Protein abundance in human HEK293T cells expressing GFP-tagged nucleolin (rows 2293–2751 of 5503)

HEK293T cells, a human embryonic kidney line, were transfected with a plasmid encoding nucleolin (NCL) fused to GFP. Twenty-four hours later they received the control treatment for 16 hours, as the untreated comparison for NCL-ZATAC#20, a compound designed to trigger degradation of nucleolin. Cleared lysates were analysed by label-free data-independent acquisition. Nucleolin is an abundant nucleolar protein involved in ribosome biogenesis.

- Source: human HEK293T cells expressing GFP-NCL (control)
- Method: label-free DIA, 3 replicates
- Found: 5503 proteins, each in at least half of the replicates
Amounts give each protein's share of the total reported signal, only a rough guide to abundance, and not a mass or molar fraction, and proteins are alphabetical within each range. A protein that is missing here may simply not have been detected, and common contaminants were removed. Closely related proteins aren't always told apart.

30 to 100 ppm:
gene_name	accession	protein
AASDHPPT	Q9NRN7	L-aminoadipate-semialdehyde dehydrogenase-phosphopantetheinyl transferase
AASS	Q9UDR5	Alpha-aminoadipic semialdehyde synthase, mitochondrial
ABCC1	P33527	Multidrug resistance-associated protein 1
ABCD1	P33897	ATP-binding cassette sub-family D member 1
ABRACL	Q9P1F3	Costars family protein ABRACL
ACADS	P16219	Short-chain specific acyl-CoA dehydrogenase, mitochondrial
ACSL1	P33121	Long-chain-fatty-acid--CoA ligase 1
ADPRS	Q9NX46	ADP-ribosylhydrolase ARH3
AGA	P20933	N(4)-(beta-N-acetylglucosaminyl)-L-asparaginase
AK6	Q9Y3D8	Adenylate kinase isoenzyme 6
ALKBH2	Q6NS38	DNA oxidative demethylase ALKBH2
ANAPC4	Q9UJX5	Anaphase-promoting complex subunit 4
ANKFY1	Q9P2R3	Rabankyrin-5
ANKHD1	Q8IWZ3	Ankyrin repeat and KH domain-containing protein 1
APBB1	O00213	Amyloid beta precursor protein binding family B member 1
APIP	Q96GX9	Methylthioribulose-1-phosphate dehydratase
APOO	Q9BUR5	MICOS complex subunit MIC26
ARAP1	Q96P48	Arf-GAP with Rho-GAP domain, ANK repeat and PH domain-containing protein 1
ARFGEF2	Q9Y6D5	Brefeldin A-inhibited guanine nucleotide-exchange protein 2
ARFIP1	P53367	Arfaptin-1
ARHGAP17	Q68EM7	Rho GTPase-activating protein 17
ARHGEF2	Q92974	Rho guanine nucleotide exchange factor 2
ARID3A	Q99856	AT-rich interactive domain-containing protein 3A
ARL6IP4	Q66PJ3	ADP-ribosylation factor-like protein 6-interacting protein 4
ARL6IP5	O75915	PRA1 family protein 3
ARMC6	Q6NXE6	Armadillo repeat-containing protein 6
ARMT1	Q9H993	Damage-control phosphatase ARMT1
ARRB2	P32121	Beta-arrestin-2
ASAH1	Q13510	Acid ceramidase
ATAD1	Q8NBU5	Outer mitochondrial transmembrane helix translocase
ATAD3B	Q5T9A4	ATPase family AAA domain-containing protein 3B
ATOX1	O00244	Copper transport protein ATOX1
ATP6V1G1	O75348	V-type proton ATPase subunit G 1
ATR	Q13535	Serine/threonine-protein kinase ATR
BACC1	Q8IXM2	BPTF-associated chromatin complex component 1
BICD2	Q8TD16	Protein bicaudal D homolog 2
BIRC6	Q9NR09	Dual E2 ubiquitin-conjugating enzyme/E3 ubiquitin-protein ligase BIRC6
BLVRB	P30043	Flavin reductase (NADPH)
BPNT2	Q9NX62	Golgi-resident adenosine 3',5'-bisphosphate 3'-phosphatase
C11orf68	Q9H3H3	UPF0696 protein C11orf68
C19orf25	Q9UFG5	UPF0449 protein C19orf25
C2CD5	Q86YS7	C2 domain-containing protein 5
C5orf22	Q49AR2	UPF0489 protein C5orf22
CA8	P35219	Carbonic anhydrase-related protein
CAMK1	Q14012	Calcium/calmodulin-dependent protein kinase type 1
CAND2	O75155	Cullin-associated NEDD8-dissociated protein 2
CASP8	Q14790	Caspase-8
CC2D1A	Q6P1N0	Coiled-coil and C2 domain-containing protein 1A
CCS	O14618	Copper chaperone for superoxide dismutase
CDC42EP1	Q00587	Cdc42 effector protein 1
CDK9	P50750	Cyclin-dependent kinase 9
CHCHD10	Q8WYQ3	Coiled-coil-helix-coiled-coil-helix domain-containing protein 10, mitochondrial
CHCHD3	Q9NX63	MICOS complex subunit MIC19
CHD1L	Q86WJ1	Chromodomain-helicase-DNA-binding protein 1-like
CHD8	Q9HCK8	Chromodomain-helicase-DNA-binding protein 8
CHEK1	O14757	Serine/threonine-protein kinase Chk1
CHMP2A	O43633	Charged multivesicular body protein 2a
CHP1	Q99653	Calcineurin B homologous protein 1
CKAP2	Q8WWK9	Cytoskeleton-associated protein 2
CLASP1	Q7Z460	CLIP-associating protein 1
CLCN3	P51790	H(+)/Cl(-) exchange transporter 3
CLN5	O75503	Bis(monoacylglycero)phosphate synthase CLN5
CLN6	Q9NWW5	Ceroid-lipofuscinosis neuronal protein 6
CLP1	Q92989	Polyribonucleotide 5'-hydroxyl-kinase Clp1
CNNM3	Q8NE01	Metal transporter CNNM3
CNOT7	Q9UIV1	CCR4-NOT transcription complex subunit 7
CNPY2	Q9Y2B0	Protein canopy homolog 2
COG3	Q96JB2	Conserved oligomeric Golgi complex subunit 3
COG7	P83436	Conserved oligomeric Golgi complex subunit 7
COG8	Q96MW5	Conserved oligomeric Golgi complex subunit 8
COPS5	Q92905	COP9 signalosome complex subunit 5
COTL1	Q14019	Coactosin-like protein
COX11	Q9Y6N1	Cytochrome c oxidase assembly protein COX11, mitochondrial
CPT2	P23786	Carnitine O-palmitoyltransferase 2, mitochondrial
CRLF3	Q8IUI8	Cytokine receptor-like factor 3
CSTF1	Q05048	Cleavage stimulation factor subunit 1
CTSB	P07858	Cathepsin B
CUSTOS	Q96C57	Protein CUSTOS
CWC27	Q6UX04	Spliceosome-associated protein CWC27 homolog
CYB5A	P00167	Cytochrome b5
CYB5R1	Q9UHQ9	NADH-cytochrome b5 reductase 1
CZIB	Q9NWV4	CXXC motif containing zinc binding protein
DAG1	Q14118	Dystroglycan 1
DBNL	Q9UJU6	Drebrin-like protein
DCAF13	Q9NV06	DDB1- and CUL4-associated factor 13
DCP1A	Q9NPI6	mRNA-decapping enzyme 1A
DDX10	Q13206	Probable ATP-dependent RNA helicase DDX10
DDX24	Q9GZR7	ATP-dependent RNA helicase DDX24
DDX51	Q8N8A6	ATP-dependent RNA helicase DDX51
DDX55	Q8NHQ9	ATP-dependent RNA helicase DDX55
DENR	O43583	Density-regulated protein
DHPS	P49366	Deoxyhypusine synthase
DHRS7	Q9Y394	Dehydrogenase/reductase SDR family member 7
DHRS7B	Q6IAN0	Dehydrogenase/reductase SDR family member 7B
DHX29	Q7Z478	ATP-dependent RNA helicase DHX29
DLGAP5	Q15398	Disks large-associated protein 5
DNAJC10	Q8IXB1	DnaJ homolog subfamily C member 10
DNAJC13	O75165	DnaJ homolog subfamily C member 13
DNAJC2	Q99543	DnaJ homolog subfamily C member 2
DNM3	Q9UQ16	Dynamin-3
DNPEP	Q9ULA0	Aspartyl aminopeptidase
DOHH	Q9BU89	Deoxyhypusine hydroxylase
DPCD	Q9BVM2	Protein DPCD
DPYSL5	Q9BPU6	Dihydropyrimidinase-related protein 5
DTNBP1	Q96EV8	Dysbindin
DUSP9	Q99956	Dual specificity protein phosphatase 9
DYNC1I2	Q13409	Cytoplasmic dynein 1 intermediate chain 2
DYNC1LI2	O43237	Cytoplasmic dynein 1 light intermediate chain 2
DYNC2H1	Q8NCM8	Cytoplasmic dynein 2 heavy chain 1
DYNLT1	P63172	Dynein light chain Tctex-type 1
EFHD2	Q96C19	EF-hand domain-containing protein D2
EHD1	Q9H4M9	EH domain-containing protein 1
EHHADH	Q08426	Peroxisomal bifunctional enzyme
ELMOD2	Q8IZ81	ELMO domain-containing protein 2
ELP2	Q6IA86	Elongator complex protein 2
ENY2	Q9NPA8	Transcription and mRNA export factor ENY2
EPPK1	P58107	Epiplakin
EPS15L1	Q9UBC2	Epidermal growth factor receptor substrate 15-like 1
ERMP1	Q7Z2K6	Endoplasmic reticulum metallopeptidase 1
ERP29	P30040	Endoplasmic reticulum resident protein 29
ESF1	Q9H501	ESF1 homolog
EXOSC1	Q9Y3B2	Exosome complex component CSL4
FAM50A	Q14320	Protein FAM50A
FAM91A1	Q658Y4	Protein FAM91A1
FAR1	Q8WVX9	Fatty acyl-CoA reductase 1
FBXL19	Q6PCT2	F-box/LRR-repeat protein 19
FKBP9	O95302	Peptidyl-prolyl cis-trans isomerase FKBP9
FLOT1	O75955	Flotillin-1
FTO	Q9C0B1	Alpha-ketoglutarate-dependent dioxygenase FTO
GAK	O14976	Cyclin-G-associated kinase
GALNT2	Q10471	Polypeptide N-acetylgalactosaminyltransferase 2
GALNT7	Q86SF2	N-acetylgalactosaminyltransferase 7
GATD1	Q8NB37	Glutamine amidotransferase-like class 1 domain-containing protein 1
GBF1	Q92538	Golgi-specific brefeldin A-resistance guanine nucleotide exchange factor 1
GCC2	Q8IWJ2	GRIP and coiled-coil domain-containing protein 2
GHDC	Q8N2G8	GH3 domain-containing protein
GLDC	P23378	Glycine dehydrogenase (decarboxylating), mitochondrial
GOLGB1	Q14789	Golgin subfamily B member 1
GPD1L	Q8N335	Glycerol-3-phosphate dehydrogenase 1-like protein
GPSM1	Q86YR5	G-protein-signaling modulator 1
GPT2	Q8TD30	Alanine aminotransferase 2
GTF2F1	P35269	General transcription factor IIF subunit 1
GTF2H2/GTF2H2C	Q13888	General transcription factor IIH subunit 2
HACL1	Q9UJ83	2-hydroxyacyl-CoA lyase 1
HAGH	Q16775	Hydroxyacylglutathione hydrolase, mitochondrial
HDHD3	Q9BSH5	Haloacid dehalogenase-like hydrolase domain-containing protein 3
HELLS	Q9NRZ9	Lymphoid-specific helicase
HERC4	Q5GLZ8	Probable E3 ubiquitin-protein ligase HERC4
HEXB	P07686	Beta-hexosaminidase subunit beta
HIBCH	Q6NVY1	3-hydroxyisobutyryl-CoA hydrolase, mitochondrial
HMGB2	P26583	High mobility group protein B2
HMOX1	P09601	Heme oxygenase 1
HMOX2	P30519	Heme oxygenase 2
HSPA1L	P34931	Heat shock 70 kDa protein 1-like
IDH3B	O43837	Isocitrate dehydrogenase [NAD] subunit beta, mitochondrial
IFRD2	Q12894	Interferon-related developmental regulator 2
ILVBL	A1L0T0	2-hydroxyacyl-CoA lyase 2
IMPACT	Q9P2X3	Protein IMPACT
INF2	Q27J81	Inverted formin-2
INTS3	Q68E01	Integrator complex subunit 3
IQGAP2	Q13576	Ras GTPase-activating-like protein IQGAP2
IRF2BPL	Q9H1B7	Probable E3 ubiquitin-protein ligase IRF2BPL
IRGQ	Q8WZA9	Immunity-related GTPase family Q protein
ISCA2	Q86U28	Iron-sulfur cluster assembly 2 homolog, mitochondrial
ISOC2	Q96AB3	Isochorismatase domain-containing protein 2
ITSN1	Q15811	Intersectin-1
JMJD4	Q9H9V9	2-oxoglutarate and iron-dependent oxygenase JMJD4
JPT2	Q9H910	Jupiter microtubule associated homolog 2
KDM2B	Q8NHM5	Lysine-specific demethylase 2B
KIF3A	Q9Y496	Kinesin-like protein KIF3A
KRT18	P05783	Keratin, type I cytoskeletal 18
KYAT3	Q6YP21	Kynurenine--oxoglutarate transaminase 3
L3HYPDH	Q96EM0	Trans-3-hydroxy-L-proline dehydratase
LAMP1	P11279	Lysosome-associated membrane glycoprotein 1
LARS2	Q15031	Leucine--tRNA ligase, mitochondrial
LBR	Q14739	Delta(14)-sterol reductase LBR
LCMT1	Q9UIC8	Leucine carboxyl methyltransferase 1
LIG1	P18858	DNA ligase 1
LLGL1	Q15334	Lethal(2) giant larvae protein homolog 1
LRATD2	Q96KN1	Protein LRATD2
LRRC8A	Q8IWT6	Volume-regulated anion channel subunit LRRC8A
LRRC8C	Q8TDW0	Volume-regulated anion channel subunit LRRC8C
LRRFIP1	Q32MZ4	Leucine-rich repeat flightless-interacting protein 1
LSM14B	Q9BX40	Protein LSM14 homolog B
LSS	P48449	Lanosterol synthase
LTV1	Q96GA3	Protein LTV1 homolog
MAIP1	Q8WWC4	m-AAA protease-interacting protein 1, mitochondrial
MANF	P55145	Mesencephalic astrocyte-derived neurotrophic factor
MAP1B	P46821	Microtubule-associated protein 1B
MAP2K1	Q02750	Dual specificity mitogen-activated protein kinase kinase 1
MAP2K2	P36507	Dual specificity mitogen-activated protein kinase kinase 2
MAP2K3	P46734	Dual specificity mitogen-activated protein kinase kinase 3
MAP2K6	P52564	Dual specificity mitogen-activated protein kinase kinase 6
MAPRE2	Q15555	Microtubule-associated protein RP/EB family member 2
MBNL1	Q9NR56	Muscleblind-like protein 1
MBOAT7	Q96N66	Membrane-bound acylglycerophosphatidylinositol O-acyltransferase MBOAT7
MCCC2	Q9HCC0	Methylcrotonoyl-CoA carboxylase beta chain, mitochondrial
MCM3AP	O60318	Germinal-center associated nuclear protein
MEPCE	Q7L2J0	7SK snRNA methylphosphate capping enzyme
METTL14	Q9HCE5	N(6)-adenosine-methyltransferase non-catalytic subunit METTL14
METTL21A	Q8WXB1	Protein N-lysine methyltransferase METTL21A
METTL2B	Q6P1Q9	tRNA N(3)-cytidine methyltransferase METTL2B
MGME1	Q9BQP7	Mitochondrial genome maintenance exonuclease 1
MIEF1	L0R8F8	Mitochondrial ribosome and complex I assembly factor AltMIEF1
MINDY3	Q9H8M7	Ubiquitin carboxyl-terminal hydrolase MINDY-3
MMAB	Q96EY8	Corrinoid adenosyltransferase MMAB
MOB4	Q9Y3A3	MOB-like protein phocein
MOV10	Q9HCE1	Helicase MOV-10
MPDU1	O75352	Mannose-P-dolichol utilization defect 1 protein
MPHOSPH10	O00566	U3 small nucleolar ribonucleoprotein protein MPP10
MPHOSPH8	Q99549	M-phase phosphoprotein 8
MPP1	Q00013	55 kDa erythrocyte membrane protein
MRNIP	Q6NTE8	MRN complex-interacting protein
MRPL13	Q9BYD1	Large ribosomal subunit protein uL13m
MRPL14	Q6P1L8	Large ribosomal subunit protein uL14m
MRPL24	Q96A35	Large ribosomal subunit protein uL24m
MRPL3	P09001	Large ribosomal subunit protein uL3m
MRPL38	Q96DV4	Large ribosomal subunit protein mL38
MRPL41	Q8IXM3	Large ribosomal subunit protein mL41
MRPL44	Q9H9J2	Large ribosomal subunit protein mL44
MRPS14	O60783	Small ribosomal subunit protein uS14m
MRPS9	P82933	Small ribosomal subunit protein uS9m
MRRF	Q96E11	Ribosome-recycling factor, mitochondrial
MTCH1	Q9NZJ7	Mitochondrial carrier homolog 1
MTPAP	Q9NVV4	Poly(A) RNA polymerase, mitochondrial
MYO19	Q96H55	Unconventional myosin-XIX
MYO6	Q9UM54	Unconventional myosin-VI
MZT2B	Q6NZ67	Mitotic-spindle organizing protein 2B
NAA20	P61599	N-alpha-acetyltransferase 20
NACC1	Q96RE7	Nucleus accumbens-associated protein 1
NAGK	Q9UJ70	N-acetyl-D-glucosamine kinase
NAGLU	P54802	Alpha-N-acetylglucosaminidase
NCDN	Q9UBB6	Neurochondrin
NCLN	Q969V3	BOS complex subunit NCLN
NCOR1	O75376	Nuclear receptor corepressor 1
NDUFA4	O00483	Cytochrome c oxidase subunit NDUFA4
NDUFAF7	Q7L592	Protein arginine methyltransferase NDUFAF7, mitochondrial
NECAP1	Q8NC96	Adaptin ear-binding coat-associated protein 1
NGDN	Q8NEJ9	Neuroguidin
NHLRC2	Q8NBF2	NHL repeat-containing protein 2
NOL6	Q9H6R4	Nucleolar protein 6
NPLOC4	Q8TAT6	Nuclear protein localization protein 4 homolog
NSMCE2	Q96MF7	E3 SUMO-protein ligase NSE2
NSUN5	Q96P11	28S rRNA (cytosine-C(5))-methyltransferase
NT5DC2	Q9H857	5'-nucleotidase domain-containing protein 2
NUDCD1	Q96RS6	NudC domain-containing protein 1
NUDCD2	Q8WVJ2	NudC domain-containing protein 2
NUDCD3	Q8IVD9	NudC domain-containing protein 3
NUDT4	Q9NZJ9	Diphosphoinositol polyphosphate phosphohydrolase 2
NUFIP2	Q7Z417	FMR1-interacting protein NUFIP2
NUP58	Q9BVL2	Nucleoporin p58/p45
OCIAD1	Q9NX40	OCIA domain-containing protein 1
OCRL	Q01968	Inositol polyphosphate 5-phosphatase OCRL
OGFOD1	Q8N543	Prolyl 3-hydroxylase OGFOD1
OGFR	Q9NZT2	Opioid growth factor receptor
OGT	O15294	UDP-N-acetylglucosamine--peptide N-acetylglucosaminyltransferase 110 kDa subunit
ORC4	O43929	Origin recognition complex subunit 4
ORC5	O43913	Origin recognition complex subunit 5
OSBPL11	Q9BXB4	Oxysterol-binding protein-related protein 11
OTUD6B	Q8N6M0	Deubiquitinase OTUD6B
OXNAD1	Q96HP4	Oxidoreductase NAD-binding domain-containing protein 1
P4HA2	O15460	Prolyl 4-hydroxylase subunit alpha-2
PACSIN3	Q9UKS6	Protein kinase C and casein kinase substrate in neurons protein 3
PAF1	Q8N7H5	RNA polymerase II-associated factor 1 homolog
PAK4	O96013	Serine/threonine-protein kinase PAK 4
PALLD	Q8WX93	Palladin
PAPSS1	O43252	Bifunctional 3'-phosphoadenosine 5'-phosphosulfate synthase 1
PBRM1	Q86U86	Protein polybromo-1
PCM1	Q15154	Pericentriolar material 1 protein
PCNP	Q8WW12	PEST proteolytic signal-containing nuclear protein
PDCL3	Q9H2J4	Phosducin-like protein 3
PDHX	O00330	Pyruvate dehydrogenase protein X component, mitochondrial
PDK3	Q15120	[Pyruvate dehydrogenase (acetyl-transferring)] kinase isozyme 3, mitochondrial
PDLIM3	Q53GG5	PDZ and LIM domain protein 3
PHF23	Q9BUL5	PHD finger protein 23
PHF5A	Q7RTV0	PHD finger-like domain-containing protein 5A
PHF8	Q9UPP1	Histone lysine demethylase PHF8
PI4KA	P42356	Phosphatidylinositol 4-kinase alpha
PIK3C3	Q8NEB9	Phosphatidylinositol 3-kinase catalytic subunit type 3
PIP4K2C	Q8TBX8	Phosphatidylinositol 5-phosphate 4-kinase type-2 gamma
PIP5K1A	Q99755	Phosphatidylinositol 4-phosphate 5-kinase type-1 alpha
PLIN2	Q99541	Perilipin-2
PLOD2	O00469	Procollagen-lysine,2-oxoglutarate 5-dioxygenase 2
PM20D2	Q8IYS1	Xaa-Arg dipeptidase
PML	P29590	Protein PML
POLA1	P09884	DNA polymerase alpha catalytic subunit
POLA2	Q14181	DNA polymerase alpha subunit B
POLD3	Q15054	DNA polymerase delta subunit 3
POLE3	Q9NRF9	DNA polymerase epsilon subunit 3
POLR1A	O95602	DNA-directed RNA polymerase I subunit RPA1
POLR1G	O15446	DNA-directed RNA polymerase I subunit RPA34
POLR3A	O14802	DNA-directed RNA polymerase III subunit RPC1
POLR3F	Q9H1D9	DNA-directed RNA polymerase III subunit RPC6
PON2	Q15165	Serum paraoxonase/arylesterase 2
PPAN	Q9NQ55	Suppressor of SWI4 1 homolog
PPFIA1	Q13136	Liprin-alpha-1
PPIE	Q9UNP9	Peptidyl-prolyl cis-trans isomerase E
PPP1R12A	O14974	Protein phosphatase 1 regulatory subunit 12A
PRIM1	P49642	DNA primase small subunit
PRKAA1	Q13131	5'-AMP-activated protein kinase catalytic subunit alpha-1
PRPF31	Q8WWY3	U4/U6 small nuclear ribonucleoprotein Prp31
PRRC2A	P48634	Protein PRRC2A
PSMF1	Q92530	Proteasome inhibitor PI31 subunit
PSMG3	Q9BT73	Proteasome assembly chaperone 3
PSMG4	Q5JS54	Proteasome assembly chaperone 4
PTBP3	O95758	Polypyrimidine tract-binding protein 3
PTDSS1	P48651	Phosphatidylserine synthase 1
PTK7	Q13308	Inactive tyrosine-protein kinase 7
PUM3	Q15397	Pumilio homolog 3
PYM1	Q9BRP8	Partner of Y14 and mago
QPCTL	Q9NXS2	Glutaminyl-peptide cyclotransferase-like protein
QPRT	Q15274	Nicotinate-nucleotide pyrophosphorylase [carboxylating]
RAB3GAP2	Q9H2M9	Rab3 GTPase-activating protein non-catalytic subunit
RAB9A	P51151	Ras-related protein Rab-9A
RACGAP1	Q9H0H5	Rac GTPase-activating protein 1
RANBP10	Q6VN20	Ran-binding protein 10
RAP1B	P61224	Ras-related protein Rap-1b
RBBP5	Q15291	Retinoblastoma-binding protein 5
RBBP6	Q7Z6E9	E3 ubiquitin-protein ligase RBBP6
RBM10	P98175	RNA-binding protein 10
RBM17	Q96I25	Splicing factor 45
RBM27	Q9P2N5	RNA-binding protein 27
RBM33	Q96EV2	RNA-binding protein 33
RBM34	P42696	RNA-binding protein 34
RCC1L	Q96I51	RCC1-like G exchanging factor-like protein
RCOR1	Q9UKL0	REST corepressor 1
RELA	Q04206	Transcription factor p65
RFC1	P35251	Replication factor C subunit 1
RFT1	Q96AA3	Man(5)GlcNAc(2)-PP-dolichol translocation protein RFT1
RGS10	O43665	Regulator of G-protein signaling 10
RIOK2	Q9BVS4	Serine/threonine-protein kinase RIO2
RIOX2	Q8IUF8	Ribosomal oxygenase 2
RNASEH2A	O75792	Ribonuclease H2 subunit A
RNF14	Q9UBS8	E3 ubiquitin-protein ligase RNF14
ROCK2	O75116	Rho-associated protein kinase 2
RP2	O75695	Protein XRP2
RPA2	P15927	Replication protein A 32 kDa subunit
RPAP1	Q9BWH6	RNA polymerase II-associated protein 1
RPIA	P49247	Ribose-5-phosphate isomerase
RPL15	P61313	Large ribosomal subunit protein eL15
RPRD2	Q5VT52	Regulation of nuclear pre-mRNA domain-containing protein 2
RPS19BP1	Q86WX3	Active regulator of SIRT1
RPTOR	Q8N122	Regulatory-associated protein of mTOR
RRP1B	Q14684	Ribosomal RNA processing protein 1 homolog B
RRP9	O43818	U3 small nucleolar RNA-interacting protein 2
RRS1	Q15050	Ribosome biogenesis regulatory protein homolog
RUFY1	Q96T51	RUN and FYVE domain-containing protein 1
S100A9	P06702	Protein S100-A9
SALL2	Q9Y467	Sal-like protein 2
SAP18	O00422	Histone deacetylase complex subunit SAP18
SARS2	Q9NP81	Serine--tRNA ligase, mitochondrial
SASS6	Q6UVJ0	Spindle assembly abnormal protein 6 homolog
SBF1	O95248	Myotubularin-related protein 5
SCCPDH	Q8NBX0	Saccharopine dehydrogenase-like oxidoreductase
SCYL2	Q6P3W7	SCY1-like protein 2
SEL1L	Q9UBV2	Protein sel-1 homolog 1
SERPINB1	P30740	Leukocyte elastase inhibitor
SF3A2	Q15428	Splicing factor 3A subunit 2
SH3PXD2B	A1X283	SH3 and PX domain-containing protein 2B
SHMT1	P34896	Serine hydroxymethyltransferase, cytosolic
SIGMAR1	Q99720	Sigma non-opioid intracellular receptor 1
SKP2	Q13309	S-phase kinase-associated protein 2
SLC39A10	Q9ULF5	Zinc transporter ZIP10
SLX9	Q9NSI2	Ribosome biogenesis protein SLX9 homolog
SMAD4	Q13485	Mothers against decapentaplegic homolog 4
SMAD5	Q99717	Mothers against decapentaplegic homolog 5
SMARCAD1	Q9H4L7	SWI/SNF-related matrix-associated actin-dependent regulator of chromatin subfamily A containing DEAD/H box 1
SMC6	Q96SB8	Structural maintenance of chromosomes protein 6
SMYD5	Q6GMV2	Protein-lysine N-trimethyltransferase SMYD5
SNRNP27	Q8WVK2	U4/U6.U5 small nuclear ribonucleoprotein 27 kDa protein
SNRPB2	P08579	U2 small nuclear ribonucleoprotein B''
SNRPF	P62306	Small nuclear ribonucleoprotein F
SNX6	Q9UNH7	Sorting nexin-6
SPATS2L	Q9NUQ6	SPATS2-like protein
SPTBN2	O15020	Spectrin beta chain, non-erythrocytic 2
SPTLC1	O15269	Serine palmitoyltransferase 1
SREK1	Q8WXA9	Splicing regulatory glutamine/lysine-rich protein 1
SSNA1	O43805	Microtubule nucleation factor SSNA1
STAMBP	O95630	STAM-binding protein
STEEP1	Q9H5V9	STING ER exit protein
STK39	Q9UEW8	STE20/SPS1-related proline-alanine-rich protein kinase
STK4	Q13043	Serine/threonine-protein kinase 4
STOM	P27105	Stomatin
STRIP1	Q5VSL9	Striatin-interacting protein 1
STX12	Q86Y82	Syntaxin-12
STXBP3	O00186	Syntaxin-binding protein 3
SUPT4H1	P63272	Transcription elongation factor SPT4
SWAP70	Q9UH65	Switch-associated protein 70
SYAP1	Q96A49	Synapse-associated protein 1
SYF2	O95926	Pre-mRNA-splicing factor SYF2
SYNGR2	O43760	Synaptogyrin-2
TACO1	Q9BSH4	Translational activator of cytochrome c oxidase 1
TAF2	Q6P1X5	Transcription initiation factor TFIID subunit 2
TANC1	Q9C0D5	Protein TANC1
TARBP2	Q15633	RISC-loading complex subunit TARBP2
TAX1BP3	O14907	Tax1-binding protein 3
TBC1D13	Q9NVG8	TBC1 domain family member 13
TBCC	Q15814	Tubulin-specific chaperone C
TBCE	Q15813	Tubulin-specific chaperone E
TBL2	Q9Y4P3	Transducin beta-like protein 2
TDRD7	Q8NHU6	Tudor domain-containing protein 7
TELO2	Q9Y4R8	Telomere length regulation protein TEL2 homolog
TFB1M	Q8WVM0	Dimethyladenosine transferase 1, mitochondrial
TGS1	Q96RS0	Trimethylguanosine synthase
TIPIN	Q9BVW5	TIMELESS-interacting protein
TJP2	Q9UDY2	Tight junction protein 2
TLE3	Q04726	Transducin-like enhancer protein 3
TM9SF4	Q92544	Transmembrane 9 superfamily member 4
TMA16	Q96EY4	Translation machinery-associated protein 16
TMEM126A	Q9H061	Transmembrane protein 126A
TMEM177	Q53S58	Transmembrane protein 177
TMEM201	Q5SNT2	Transmembrane protein 201
TMOD3	Q9NYL9	Tropomodulin-3
TMX1	Q9H3N1	Thioredoxin-related transmembrane protein 1
TMX3	Q96JJ7	Protein disulfide-isomerase TMX3
TNKS1BP1	Q9C0C2	182 kDa tankyrase-1-binding protein
TOLLIP	Q9H0E2	Toll-interacting protein
TP53BP1	Q12888	TP53-binding protein 1
TPD52L1	Q16890	Tumor protein D53
TPMT	P51580	Thiopurine S-methyltransferase
TRAF2	Q12933	TNF receptor-associated factor 2
TRIM27	P14373	Zinc finger protein RFP
TRIM32	Q13049	E3 ubiquitin-protein ligase TRIM32
TRIP10	Q15642	Cdc42-interacting protein 4
TRMT1	Q9NXH9	tRNA (guanine(26)-N(2))-dimethyltransferase
TRMT6	Q9UJA5	tRNA (adenine(58)-N(1))-methyltransferase non-catalytic subunit TRM6
TRUB1	Q8WWH5	Pseudouridylate synthase TRUB1
TTC4	O95801	Tetratricopeptide repeat protein 4
TUBGCP2	Q9BSJ2	Gamma-tubulin complex component 2
UBE4A	Q14139	Ubiquitin conjugation factor E4 A
USP11	P51784	Ubiquitin carboxyl-terminal hydrolase 11
USP19	O94966	Ubiquitin carboxyl-terminal hydrolase 19
USP24	Q9UPU5	Ubiquitin carboxyl-terminal hydrolase 24
USP47	Q96K76	Ubiquitin carboxyl-terminal hydrolase 47
VAPB	O95292	Vesicle-associated membrane protein-associated protein B/C
VPS13A	Q96RL7	Intermembrane lipid transfer protein VPS13A
VPS26C	O14972	Vacuolar protein sorting-associated protein 26C
VPS4B	O75351	Vacuolar protein sorting-associated protein 4B
WASHC2A	Q641Q2	WASH complex subunit 2A
WASHC5	Q12768	WASH complex subunit 5
WBP2	Q969T9	WW domain-binding protein 2
WDR33	Q9C0J8	pre-mRNA 3' end processing protein WDR33
WDR43	Q15061	WD repeat-containing protein 43
WDR44	Q5JSH3	WD repeat-containing protein 44
WDR75	Q8IWA0	WD repeat-containing protein 75
WDR91	A4D1P6	WD repeat-containing protein 91
WFS1	O76024	Wolframin
WIPI2	Q9Y4P8	WD repeat domain phosphoinositide-interacting protein 2
WRNIP1	Q96S55	ATPase WRNIP1
YBX1	P67809	Y-box-binding protein 1
YTHDC1	Q96MU7	YTH domain-containing protein 1
YTHDF3	Q7Z739	YTH domain-containing family protein 3
ZC3H14	Q6PJT7	Zinc finger CCCH domain-containing protein 14
ZC3H4	Q9UPT8	Zinc finger CCCH domain-containing protein 4
ZMYM3	Q14202	Zinc finger MYM-type protein 3
ZNF622	Q969S3	Cytoplasmic 60S subunit biogenesis factor ZNF622
ZNF638	Q14966	Zinc finger protein 638
ZNG1B	Q8IUF1	Zinc-regulated GTPase metalloprotein activator 1B
ZYX	Q15942	Zyxin